**Chlorocebus sabaeus SMAD4, Mothers against decapentaplegic homolog**

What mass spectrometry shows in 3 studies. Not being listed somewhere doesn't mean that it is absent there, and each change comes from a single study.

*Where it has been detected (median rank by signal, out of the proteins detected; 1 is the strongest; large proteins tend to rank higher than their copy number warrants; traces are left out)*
  Vero E6 cells (Chlorocebus sabaeus with Severe acute respiratory syndrome coronavirus 2) — rank 2400 of 5200 (2 studies, 2000 to 2700)
  Vero E6 cells — rank 2400 of 5100 (2 studies, 2200 to 2500)
  COS-7 cells — rank 4300 of 7900 (1 study)